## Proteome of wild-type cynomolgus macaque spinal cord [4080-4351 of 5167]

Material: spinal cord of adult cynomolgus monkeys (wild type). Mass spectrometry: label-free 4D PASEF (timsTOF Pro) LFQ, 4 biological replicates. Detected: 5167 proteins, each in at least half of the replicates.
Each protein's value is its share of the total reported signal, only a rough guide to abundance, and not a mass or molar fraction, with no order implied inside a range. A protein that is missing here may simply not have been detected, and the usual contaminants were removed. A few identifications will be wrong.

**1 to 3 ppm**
Symbol	Description
A0A2K5UBG0	Large ribosomal subunit protein eL34
A0A2K5VBV9	Leucine-rich repeat flightless-interacting protein 1
A0A2K5VGS0	FUN14 domain containing 1
A0A2K5VUJ8	Uncharacterized protein
A0A2K5W9I6	Macaca fascicularis brain cDNA clone: QtrA-16365, similar to human protocadherin beta 4 (PCDHB4), mRNA, RefSeq: NM_018938.2
A0A2K5W9P2	Trafficking protein particle complex subunit 2-like protein
A0A2K5X6N0	Testis cDNA, clone: QtsA-14743, similar to human heat shock factor binding protein 1 (HSBP1)
A0A7N9IEK1	Testis cDNA clone: QtsA-13433, similar to human chromosome 12 open reading frame 4 (C12orf4)
A0A8J8YPY8	Small ubiquitin like modifier 1
ABCB7	ATP binding cassette subfamily B member 7
ABL2	Tyrosine-protein kinase
ACBD6	Acyl-CoA binding domain containing 6
ACIN1	Apoptotic chromatin condensation inducer 1
AGO1	Argonaute RISC component 1
ALDH3A1	Aldehyde dehydrogenase
ANKRD28	Ankyrin repeat domain 28
ANO6	Anoctamin
ARL6	ADP-ribosylation factor-like protein 6
ARMC8	Armadillo repeat-containing protein 8
ATG13	Autophagy-related protein 13
ATG5	Autophagy protein 5
ATG9A	Autophagy-related protein 9
ATRX	DNA helicase
BBS2	Bardet-Biedl syndrome 2 protein homolog
BNIP1	BCL2 interacting protein 1
BRINP1	BMP/retinoic acid inducible neural specific 1
CA14	Carbonic anhydrase 14
CAPN7	Calpain 7
CARM1	Histone-arginine methyltransferase CARM1
CBX1	Chromobox 1
CD36	CD36 molecule
CELF4	CUGBP Elav-like family member 4
CERT1	Ceramide transfer protein
CHAT	Choline O-acetyltransferase
CHGA	Chromogranin A
CHTOP	Chromatin target of PRMT1
CIRBP	Cold-inducible RNA-binding protein
CLMN	Calmin
CNKSR2	Connector enhancer of kinase suppressor of Ras 2
COG2	Conserved oligomeric Golgi complex subunit 2
COG7	Conserved oligomeric Golgi complex subunit 7
COMMD2	COMM domain containing 2
CPNE7	Copine 7
CRYAA	Crystallin alpha A
CTSC	Dipeptidyl peptidase 1
CYLD	Ubiquitin carboxyl-terminal hydrolase CYLD
DCPS	m7GpppX diphosphatase
DGKA	Diacylglycerol kinase
DHTKD1	Dehydrogenase E1 and transketolase domain containing 1
DLGAP1	DLG associated protein 1
DNAAF10	Dynein axonemal assembly factor 10
DNAJC9	DnaJ heat shock protein family (Hsp40) member C9
DPP7	Dipeptidyl peptidase 7
DRP2	Dystrophin related protein 2
DYRK1A	dual-specificity kinase
EGLN1	Egl-9 family hypoxia inducible factor 1
EGM_00057	N-acetyltransferase domain-containing protein
EGM_00485	Small ribosomal subunit protein uS15m
EGM_00536	Arf-GAP domain-containing protein
EGM_00691	Oxysterol-binding protein
EGM_00787	BICD2 protein
EGM_00854	Tissue factor
EGM_01648	Ras GTPase-activating protein nGAP
EGM_01696	Methyltransferase type 11 domain-containing protein
EGM_02089	TGF-beta-inhibited membrane-associated protein
EGM_02100	Bactericidal permeability-increasing protein
EGM_02197	Transmembrane 9 superfamily member
EGM_02434	Clathrin heavy chain linker core motif domain-containing protein
EGM_02683	phospholipase A2
EGM_04045	E3 ubiquitin-protein ligase
EGM_04192	SPATS2-like protein
EGM_04373	Neuronal tyrosine-phosphorylated phosphoinositide-3-kinase adapter 2
EGM_04711	UBC core domain-containing protein
EGM_04943	Large ribosomal subunit protein mL53
EGM_05196	Transmembrane protein 177
EGM_05407	U4/U6.U5 tri-snRNP-associated 110 kDa protein
EGM_05430	SCY1-like protein 1
EGM_05459	Autophagy-related protein 2 homolog A
EGM_05812	Guanine nucleotide exchange factor-related protein
EGM_06009	DH domain-containing protein
EGM_06014	Ribosomal protein S10 domain-containing protein
EGM_06040	Serpin domain-containing protein
EGM_06064	Ubiquitin carboxyl-terminal hydrolase
EGM_06806	Laminin G domain-containing protein
EGM_07307	Testis cDNA clone: QtsA-10013, similar to human nucleoporin 88kDa (NUP88)
EGM_07543	Serum-spreading factor
EGM_07816	EH domain-containing protein
EGM_07837	Voltage-dependent L-type calcium channel subunit beta-1
EGM_07852	Protein C35
EGM_07987	Upstream-binding factor 1
EGM_08226	CDP-diacylglycerol--glycerol-3-phosphate 3-phosphatidyltransferase
EGM_08340	Poly [ADP-ribose] polymerase
EGM_08538	LMO7 protein
EGM_08652	Ras GTPase-activating protein 3
EGM_09071	BOS complex subunit NCLN
EGM_10375	ADP-ribosylarginine hydrolase
EGM_10740	SNF related kinase
EGM_10787	Xylulose kinase
EGM_11287	F-box/LRR-repeat protein 16
EGM_11319	Ubiquinol-cytochrome-c reductase complex assembly factor 4
EGM_11382	Spt5 C-terminal domain-containing protein
EGM_11528	Retinoic acid-induced gene 2 protein
EGM_11743	Lysophosphatidylcholine acyltransferase 2
EGM_11779	Adhesion G-protein coupled receptor G1
EGM_12281	Ig-like domain-containing protein
EGM_12321	Sorting nexin-8
EGM_12367	Brain-specific angiogenesis inhibitor 1-associated protein 2-like protein 1
EGM_12376	Myosin tail domain-containing protein
EGM_12722	D-ribitol-5-phosphate cytidylyltransferase
EGM_12806	MRH domain-containing protein
EGM_13233	Ran-binding protein 9
EGM_13621	Ribosomal protein L2 C-terminal domain-containing protein
EGM_13798	Phosphoacetylglucosamine mutase
EGM_13876	Enoyl reductase (ER) domain-containing protein
EGM_13895	Palmitoyltransferase
EGM_14080	RWD domain-containing protein
EGM_14502	Mast/stem cell growth factor receptor
EGM_15244	Rho-related BTB domain-containing protein 3
EGM_15252	Leucyl-cystinyl aminopeptidase
EGM_15741	Sequestosome-1
EGM_15841	Sprouty-related, EVH1 domain-containing protein 1
EGM_15846	Thrombospondin-1
EGM_16452	Large neutral amino acids transporter small subunit 2
EGM_16612	non-specific serine/threonine protein kinase
EGM_16725	A kinase-anchoring proteins AKAP-5 and AKAP-12 calmodulin (CaM)-binding domain-containing protein
EGM_16782	RNA-binding protein 25
EGM_16976	Tectonin beta-propeller repeat-containing protein 2
EGM_17337	Inositol monophosphatase 3
EGM_17362	25-hydroxycholesterol 7-alpha-hydroxylase
EGM_17409	Double-stranded RNA-binding protein Staufen homolog 2
EGM_17453	V-type proton ATPase subunit
EGM_17493	NADH dehydrogenase (Ubiquinone) complex I, assembly factor 6
EGM_17870	Peptide-methionine (R)-S-oxide reductase
EGM_18190	Interferon induced protein with tetratricopeptide repeats 2
EGM_18262	Metal transporter
EGM_18283	JmjC domain-containing protein
EGM_18471	BCL2/adenovirus E1B 19 kDa protein-interacting protein 3
EGM_18719	Ubiquitin carboxyl-terminal hydrolase
EGM_20867	Cytochrome c oxidase assembly protein COX20, mitochondrial
EPHB2	receptor protein-tyrosine kinase
ERAP1	Aminopeptidase
EXD2	Exonuclease 3-5 domain containing 2
FAM151B	Family with sequence similarity 151 member B
FAM172A	Family with sequence similarity 172 member A
FAM210B	Family with sequence similarity 210 member B
FBLN1	Fibulin-1
FBXO7	F-box protein 7
FMNL1	Formin like 1
G7P065	Splicing factor U2AF 35 kDa subunit
GABRB1	Gamma-aminobutyric acid type A receptor subunit beta1
GADD45GIP1	Large ribosomal subunit protein mL64
GATAD2B	GATA zinc finger domain containing 2B
GGA1	Golgi associated, gamma adaptin ear containing, ARF binding protein 1
GLB1	Beta-galactosidase
GLRA1	Glycine receptor alpha 1
GLRB	Glycine receptor beta
GLYCTK	Glycerate kinase
GNAL	G protein subunit alpha L
GOLGB1	Golgin B1
GOSR1	Golgi SNAP receptor complex member 1
GRIN1	Glutamate receptor
HMBS	hydroxymethylbilane synthase
HTATSF1	HIV-1 Tat specific factor 1
IQSEC2	IQ motif and Sec7 domain ArfGEF 2
ISCA2	Iron-sulfur cluster assembly 2
ITGA1	Integrin subunit alpha 1
ITIH1	Inter-alpha-trypsin inhibitor heavy chain 1
JAKMIP2	Janus kinase and microtubule interacting protein 2
KBTBD3	Kelch repeat and BTB domain containing 3
KCMF1	E3 ubiquitin-protein ligase KCMF1
KDELR1	ER lumen protein-retaining receptor
LAMTOR1	Ragulator complex protein LAMTOR1
LRMDA	Leucine rich melanocyte differentiation associated
LRRC4C	Leucine rich repeat containing 4C
LSM5	U6 snRNA-associated Sm-like protein LSm5
MADD	MAP kinase-activating death domain protein
Mafa-A2	MHC class 1 protein
Mafa-DRA	MHC class II protein
MCTP1	Multiple C2 and transmembrane domain containing 1
MOAP1	Modulator of apoptosis 1
MRPL49	Large ribosomal subunit protein mL49
MRPS25	Small ribosomal subunit protein mS25
MRPS33	Small ribosomal subunit protein mS33
MRTFB	Myocardin related transcription factor B
MTIF2	Mitochondrial translational initiation factor 2
NAA35	N-alpha-acetyltransferase 35, NatC auxiliary subunit
NAGLU	N-acetyl-alpha-glucosaminidase
NCBP1	Nuclear cap binding protein subunit 1
NCKAP1L	NCK associated protein 1 like
NECTIN2	Nectin cell adhesion molecule 2
NF2	NF2, moesin-ezrin-radixin like (MERLIN) tumor suppressor
NGFR	Nerve growth factor receptor
NHEJ1	Non-homologous end joining factor 1
NMT2	Glycylpeptide N-tetradecanoyltransferase
NRXN2	Neurexin 2
NUBP2	NUBP iron-sulfur cluster assembly factor 2, cytosolic
NUCB2	Nucleobindin 2
NUP62	Brain cDNA, clone: QflA-12431, similar to human nucleoporin 62kDa (NUP62), transcript variant 3
OAS1	2-5 oligoadenylate synthase
P2RY1	P2Y purinoceptor 1
PABPC4	Polyadenylate-binding protein
PCBP4	Poly(rC) binding protein 4
PCK2	phosphoenolpyruvate carboxykinase (GTP)
PEAK1	Pseudopodium enriched atypical kinase 1
PELP1	Proline, glutamate and leucine rich protein 1
PHF5A	PHD finger protein 5A
PLRG1	Pleiotropic regulator 1
PPFIBP2	PPFIA binding protein 2
PPP2R2C	Serine/threonine-protein phosphatase 2A 55 kDa regulatory subunit B gamma isoform
PRKCI	Protein kinase C iota type
PRMT7	Protein arginine N-methyltransferase
PSME3	Proteasome activator complex subunit 3
PTPMT1	Protein tyrosine phosphatase mitochondrial 1
PTPN9	Protein tyrosine phosphatase non-receptor type 9
PTPRJ	protein-tyrosine-phosphatase
PUM1	Pumilio RNA binding family member 1
QRSL1	Glutamyl-tRNA(Gln) amidotransferase subunit A, mitochondrial
QTRT1	Queuine tRNA-ribosyltransferase catalytic subunit 1
RAP2C	Ras-related protein Rap-2
RBSN	Rabenosyn, RAB effector
RCAN2	Calcipressin-2
RCBTB1	RCC1 and BTB domain containing protein 1
RECQL	ATP-dependent DNA helicase
RETREG3	Reticulophagy regulator family member 3
RHOQ	Ras homolog family member Q
RIPOR1	RHO family interacting cell polarization regulator 1
RNF157	E3 ubiquitin-protein ligase
RTKN	Rhotekin
SCN7A	Sodium channel protein
SDF2L1	Stromal cell derived factor 2 like 1
SERINC3	Serine incorporator 3
SHH	Hedgehog protein
SLC22A17	Solute carrier family 22 member 17
SLC25A14	Solute carrier family 25 member 14
SLC5A11	Solute carrier family 5 member 11
SMG1	non-specific serine/threonine protein kinase
SNRPC	U1 small nuclear ribonucleoprotein C
SNRPD3	Small nuclear ribonucleoprotein Sm D3
SPATA2	Spermatogenesis associated 2
SPOCK3	SPARC (osteonectin), cwcv and kazal like domains proteoglycan 3
SRSF9	Serine and arginine rich splicing factor 9
SSRP1	FACT complex subunit SSRP1
STX18	Syntaxin-18
SYT5	Synaptotagmin 5
TAB3	TGF-beta activated kinase 1 (MAP3K7) binding protein 3
TACO1	Translational activator of cytochrome c oxidase I
TAOK2	TAO kinase 2
TATDN3	TatD DNase domain containing 3
TBC1D22A	TBC1 domain family member 22A
TBCK	TBC1 domain containing kinase
THRAP3	Thyroid hormone receptor associated protein 3
TK2	Thymidine kinase 2, mitochondrial
TM9SF3	Transmembrane 9 superfamily member
TMCC3	Transmembrane and coiled-coil domain family 3
TMEM106B	Transmembrane protein 106B
TMPPE	Transmembrane protein with metallophosphoesterase domain
TP53RK	non-specific serine/threonine protein kinase
TRIM23	Tripartite motif containing 23
TUBA8	Tubulin alpha chain
TUBG2	Tubulin gamma chain
TUBGCP3	Gamma-tubulin complex component
UAP1	UDP-N-acetylglucosamine pyrophosphorylase 1
UROS	uroporphyrinogen-III synthase
USP10	Ubiquitin carboxyl-terminal hydrolase 10
USP12	Ubiquitin specific peptidase 12
USP25	Ubiquitin carboxyl-terminal hydrolase
USP4	Ubiquitin carboxyl-terminal hydrolase
WDR17	WD repeat domain 17
WDR45	WD repeat domain 45
YIF1B	Protein YIF1
YTHDF2	YTH domain-containing family protein 2
ZFAND2B	Zinc finger AN1-type containing 2B